# PSAP – Prosaposin in Felis catus

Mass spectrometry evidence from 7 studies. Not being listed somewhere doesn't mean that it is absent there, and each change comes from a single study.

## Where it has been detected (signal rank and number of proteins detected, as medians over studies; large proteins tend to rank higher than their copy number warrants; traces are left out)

• renal cortex: rank 28 of 2600 (1 study)
• urine: rank 9 of 200 (1 study)
• renal medulla: rank 100 of 2400 (1 study)
• oocytes: rank 180 of 3200 (1 study)
• brain: rank 300 of 1300 (1 study)
• blood serum: rank 390 of 1600 (1 study)
• connective tissue: rank 520 of 1800 (1 study)
• skeletal muscle: rank 1400 of 2100 (1 study)

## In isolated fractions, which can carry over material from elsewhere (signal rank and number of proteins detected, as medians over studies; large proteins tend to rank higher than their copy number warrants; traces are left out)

• kidney, amyloid fibril extract: rank 57 of 390 (1 study)